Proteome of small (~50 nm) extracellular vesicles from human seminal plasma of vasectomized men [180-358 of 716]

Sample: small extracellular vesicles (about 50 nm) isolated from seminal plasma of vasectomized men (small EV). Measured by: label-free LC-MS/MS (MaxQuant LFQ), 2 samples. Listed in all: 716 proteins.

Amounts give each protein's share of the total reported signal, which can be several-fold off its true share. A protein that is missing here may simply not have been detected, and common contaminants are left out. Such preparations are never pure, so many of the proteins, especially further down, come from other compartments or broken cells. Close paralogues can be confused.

| gene | abundance (%) | found in | usual location |
| --- | --- | --- | --- |
| ESD | 0.027 | 2/2 | cytoplasm and cytoplasmic vesicle |
| MUC12 | 0.026 | 2/2 | membrane |
| CDC42 | 0.026 | 2/2 | cell membrane and cytoplasm |
| VCP | 0.025 | 2/2 | cytoplasm and cytosol |
| ANXA4 | 0.025 | 2/2 | zymogen granule membrane |
| HEXA | 0.024 | 2/2 | lysosome |
| CTSZ | 0.024 | 2/2 | lysosome |
| NEU1 | 0.023 | 2/2 | lysosome and cell membrane |
| PTPRJ | 0.023 | 2/2 | cell membrane and cell projection |
| ANXA3 | 0.023 | 2/2 |  |
| TSTD1 | 0.023 | 2/2 | cytoplasm and perinuclear region |
| PCBP1 | 0.023 | 2/2 | nucleus and cytoplasm |
| MATN2 | 0.022 | 2/2 | secreted |
| CMPK1 | 0.022 | 2/2 | nucleus and cytoplasm |
| ENTPD2 | 0.022 | 2/2 | cell membrane and endoplasmic reticulum |
| CHID1 | 0.021 | 2/2 | secreted and lysosome |
| ADGRG2 | 0.021 | 2/2 | apical cell membrane |
| RAB27B | 0.021 | 2/2 | membrane and late endosome |
| EPHX2 | 0.021 | 2/2 | cytoplasm and peroxisome |
| SCPEP1 | 0.021 | 2/2 | secreted |
| SPINT2 | 0.021 | 1/2 | cell membrane and cytoplasm |
| CHMP4B | 0.021 | 2/2 | cytoplasm and cytosol |
| ACTB | 0.021 | 1/2 |  |
| PSMA7 | 0.021 | 2/2 | cytoplasm and nucleus |
| PDIA3 | 0.02 | 2/2 | endoplasmic reticulum and melanosome |
| ENO1 | 0.02 | 2/2 | cytoplasm and cell membrane |
| EPS8 | 0.019 | 2/2 | cytoplasm and cell cortex |
| SI | 0.019 | 2/2 | apical cell membrane |
| NT5E | 0.019 | 2/2 | cell membrane |
| GMPPB | 0.019 | 2/2 | cytoplasm |
| RNASE4 | 0.019 | 2/2 | secreted |
| MXRA5 | 0.018 | 2/2 | secreted |
| PLA1A | 0.018 | 2/2 | secreted |
| CSTB | 0.018 | 2/2 | cytoplasm and nucleus |
| TMBIM1 | 0.018 | 2/2 | membrane and lysosome |
| LGMN | 0.018 | 2/2 | lysosome |
| AZU1 | 0.018 | 1/2 | cytoplasmic granule membrane |
| YWHAG | 0.018 | 2/2 | cytoplasm and cytosol |
| UXS1 | 0.018 | 2/2 | Golgi |
| FAM3B | 0.017 | 2/2 | secreted |
| CCT3 | 0.017 | 2/2 | cytoplasm |
| DCXR | 0.017 | 2/2 | membrane |
| CRTAC1 | 0.017 | 2/2 | secreted and extracellular space |
| BGN | 0.017 | 2/2 | secreted and extracellular space |
| ABHD14B | 0.017 | 2/2 | cytoplasm and nucleus |
| VSTM2L | 0.016 | 2/2 |  |
| PPIB | 0.016 | 2/2 | virion and endoplasmic reticulum |
| SEC14L2 | 0.016 | 2/2 | cytoplasm and nucleus |
| USP14 | 0.016 | 2/2 | cytoplasm and cell membrane |
| TUBB8 | 0.016 | 2/2 | cytoplasm and cytoskeleton |
| MYL6 | 0.015 | 2/2 |  |
| NHERF1 | 0.015 | 2/2 | cytoplasm and apical cell membrane |
| MT1G | 0.015 | 1/2 |  |
| KCP | 0.015 | 2/2 | secreted |
| PACSIN3 | 0.015 | 2/2 | cytoplasm and cell membrane |
| TOM1L1 | 0.015 | 2/2 | Golgi and endosome membrane |
| APOA1 | 0.015 | 2/2 | secreted |
| CD2AP | 0.015 | 2/2 | cytoplasm and cytoskeleton |
| HSPG2 | 0.015 | 2/2 | secreted and extracellular space |
| TOM1L2 | 0.015 | 2/2 |  |
| SOD1 | 0.015 | 2/2 | cytoplasm and nucleus |
| PHPT1 | 0.014 | 2/2 | cytoplasm |
| GDI1 | 0.014 | 2/2 | cytoplasm and Golgi |
| CLTC | 0.014 | 2/2 | cytoplasmic vesicle membrane and membrane |
| APP | 0.014 | 2/2 | cell membrane and membrane |
| ORM1 | 0.014 | 2/2 | secreted |
| TNFSF10 | 0.014 | 2/2 | cell membrane and secreted |
| BASP1 | 0.014 | 2/2 | cell membrane and cell projection |
| RPS8 | 0.013 | 2/2 | cytoplasm and membrane |
| FKBP4 | 0.013 | 2/2 | cytoplasm and cytosol |
| PROM2 | 0.013 | 2/2 | apical cell membrane and basolateral cell membrane |
| ACTA1/ACTC1/ACTG2/… | 0.013 | 2/2 | cytoplasm and cytoskeleton |
| MSLN | 0.013 | 1/2 | cell membrane and Golgi |
| LSR | 0.013 | 2/2 | cell membrane and cell junction |
| GPC1 | 0.013 | 2/2 | cell membrane and endosome |
| ARHGDIA | 0.012 | 2/2 | cytoplasm |
| BAIAP2L1 | 0.012 | 2/2 | cytoplasm and cytoskeleton |
| VAMP8 | 0.012 | 2/2 | lysosome and early endosome membrane |
| APOD | 0.012 | 2/2 | secreted |
| CTBS | 0.012 | 2/2 | lysosome |
| GNPTG | 0.012 | 2/2 | secreted and Golgi |
| RARRES1 | 0.012 | 2/2 | membrane and secreted |
| RAB1A | 0.012 | 2/2 | Golgi and endoplasmic reticulum |
| FKBP1A | 0.012 | 2/2 | cytoplasm and cytosol |
| OTUB1 | 0.012 | 2/2 | cytoplasm |
| APPL2 | 0.012 | 2/2 | early endosome membrane and nucleus |
| UMAD1 | 0.012 | 2/2 |  |
| FAM168A | 0.012 | 2/2 |  |
| DAZAP2 | 0.012 | 2/2 | cytoplasm and nucleus |
| CST3 | 0.012 | 2/2 | secreted |
| EIF4A1 | 0.011 | 2/2 | cytoplasm and perinuclear region |
| RAP1B/RAP1BL | 0.011 | 2/2 | cell membrane and cytoplasm |
| COL18A1 | 0.011 | 2/2 | secreted and extracellular space |
| PGAP6 | 0.011 | 2/2 | cell membrane and lysosome |
| MUC4 | 0.011 | 2/2 |  |
| EIF5A/EIF5A2/EIF5AL1 | 0.011 | 2/2 | cytoplasm and nucleus |
| GSTT1 | 0.011 | 2/2 | cytoplasm |
| PTGR1 | 0.011 | 2/2 | cytoplasm |
| NAPA | 0.011 | 2/2 | cell membrane |
| TUBA1C | 0.011 | 2/2 | cytoplasm and cytoskeleton |
| TXNDC17 | 0.011 | 2/2 | cytoplasm |
| P4HB | 0.011 | 2/2 | endoplasmic reticulum and melanosome |
| HSPA5 | 0.011 | 2/2 | endoplasmic reticulum and melanosome |
| IGLC3/IGLC2/IGLC1/… | 0.011 | 2/2 | secreted and cell membrane |
| PRDX2 | 0.011 | 2/2 | cytoplasm |
| GSPT1 | 0.01 | 2/2 |  |
| NPDC1 | 0.01 | 2/2 | membrane |
| CHMP2B | 0.01 | 2/2 | cytoplasm and cytosol |
| BLVRB | 0.01 | 2/2 | cytoplasm |
| TUBB | 0.01 | 2/2 | cytoplasm and cytoskeleton |
| PFN2 | 0.0099 | 2/2 | cytoplasm and cytoskeleton |
| YWHAB | 0.0099 | 2/2 | cytoplasm and melanosome |
| MVB12B | 0.0098 | 2/2 | endosome and late endosome membrane |
| HSPA13 | 0.0098 | 2/2 | microsome and endoplasmic reticulum |
| ANXA7 | 0.0097 | 2/2 |  |
| PSMC5 | 0.0095 | 2/2 | cytoplasm and nucleus |
| ITM2B | 0.0095 | 2/2 | Golgi and cell membrane |
| THBS4 | 0.0094 | 1/2 | endoplasmic reticulum and sarcoplasmic reticulum |
| PSMA5 | 0.0093 | 2/2 | cytoplasm and nucleus |
| SPOCK3 | 0.0093 | 2/2 | secreted and extracellular space |
| CD81 | 0.0093 | 2/2 | cell membrane and basolateral cell membrane |
| TOM1 | 0.0092 | 2/2 | cytoplasm and endosome membrane |
| NEFH | 0.0091 | 2/2 | cytoplasm and cytoskeleton |
| PAFAH1B2 | 0.0091 | 2/2 | cytoplasm |
| TWSG1 | 0.0091 | 2/2 | secreted |
| TPT1 | 0.009 | 2/2 | cytoplasm |
| TIMP2 | 0.009 | 2/2 | secreted |
| DERPC | 0.0089 | 2/2 | nucleus |
| ACAT2 | 0.0089 | 2/2 | cytoplasm and cytosol |
| C11orf52 | 0.0089 | 2/2 |  |
| JCHAIN | 0.0086 | 2/2 | secreted |
| ALPL | 0.0086 | 2/2 | cell membrane and extracellular vesicle membrane |
| A0A0G2JNJ8 | 0.0085 | 1/2 |  |
| KLC1 | 0.0085 | 2/2 | cell projection and growth cone |
| TGFBR3 | 0.0084 | 2/2 | cell membrane and secreted |
| GAS6 | 0.0084 | 2/2 | secreted |
| RALB | 0.0083 | 2/2 | cell membrane and midbody |
| CANT1 | 0.0083 | 2/2 | endoplasmic reticulum and Golgi |
| FMOD | 0.0082 | 2/2 | secreted and extracellular space |
| IGKC | 0.0082 | 2/2 | secreted and cell membrane |
| GRHPR | 0.0082 | 2/2 |  |
| ANXA5 | 0.0082 | 2/2 |  |
| ITFG1 | 0.0081 | 2/2 | secreted and membrane |
| ACLY | 0.0081 | 2/2 | cytoplasm and cytosol |
| BANF1 | 0.008 | 2/2 | nucleus and chromosome |
| GLA | 0.008 | 2/2 | lysosome |
| LPP | 0.008 | 2/2 | nucleus and cytoplasm |
| AZGP1 | 0.0079 | 2/2 | secreted |
| CST4/CST1 | 0.0078 | 2/2 | secreted |
| NPR3 | 0.0078 | 2/2 | cell membrane |
| PRSS23 | 0.0077 | 2/2 | secreted |
| SEMA3F | 0.0076 | 2/2 | secreted |
| SUSD2 | 0.0076 | 1/2 | cell membrane |
| NID1 | 0.0075 | 2/2 | secreted and extracellular space |
| SDCBP2 | 0.0075 | 2/2 | cytoplasm and nucleus |
| RAC1 | 0.0074 | 2/2 | cell membrane and melanosome |
| MDK | 0.0074 | 1/2 | secreted |
| HYOU1 | 0.0074 | 2/2 | endoplasmic reticulum |
| PLG | 0.0074 | 2/2 | secreted |
| CKAP5 | 0.0073 | 2/2 | cytoplasm and cytoskeleton |
| PSMA6 | 0.0073 | 2/2 | cytoplasm and nucleus |
| NAPG | 0.0073 | 2/2 | membrane and Golgi |
| APOE | 0.0072 | 2/2 | secreted and extracellular space |
| NIBAN2 | 0.0072 | 2/2 | cytoplasm and cytosol |
| RNPEP | 0.0072 | 2/2 | secreted |
| VTA1 | 0.0071 | 2/2 | cytoplasm and endosome membrane |
| IL1RL1 | 0.007 | 2/2 | cell membrane and secreted |
| GRB2 | 0.007 | 1/2 | nucleus and cytoplasm |
| FSTL1 | 0.0069 | 2/2 | secreted |
| EML2 | 0.0069 | 2/2 | cytoplasm and cytoskeleton |
| AK1 | 0.0068 | 2/2 | cytoplasm |
| PARK7 | 0.0068 | 2/2 | cell membrane and cytoplasm |
| CCT2 | 0.0067 | 2/2 | cytoplasm |
| SLC26A2 | 0.0066 | 2/2 | cell membrane and apical cell membrane |
| MTPN | 0.0065 | 2/2 | cytoplasm and nucleus |
| TBC1D10A | 0.0065 | 2/2 | cell projection and microvillus |
| GPC4 | 0.0065 | 2/2 | cell membrane and secreted |
| TUBA4A | 0.0065 | 2/2 | cytoplasm and cytoskeleton |
| USP5 | 0.0064 | 2/2 | cytoplasm and stress granule |